TGGT1_276930, Immune mapped protein 2 N-terminal domain-containing protein, Toxoplasma gondii

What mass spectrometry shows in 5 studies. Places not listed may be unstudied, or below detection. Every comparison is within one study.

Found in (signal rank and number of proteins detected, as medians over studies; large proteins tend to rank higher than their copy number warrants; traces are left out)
- cultured cells [rank 910 of 2600 (1 study)]
- tachyzoites [rank 1500 of 4400 (3 studies, 1200 to 1700)]

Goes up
- Toxoplasma gondii GT1 tachyzoites purified from infected human foreskin fibroblast cultures; iron depletion (deferoxamine) vs control: 1.7× (n=3)
- Toxoplasma gondii tachyzoites (RH dKU80 background) complemented with TgPRO, grown in human fibroblasts and isolated; 1% oxygen vs 21% oxygen, in parasites with wild-type TgPRO: 1.4× (n=3)
- Toxoplasma gondii tachyzoites (RH dKU80 background) complemented with TgPRO, grown in human fibroblasts and isolated; 1% oxygen vs 21% oxygen, in parasites with RNA-binding-deficient TgPRO mutant: 1.4× (n=3)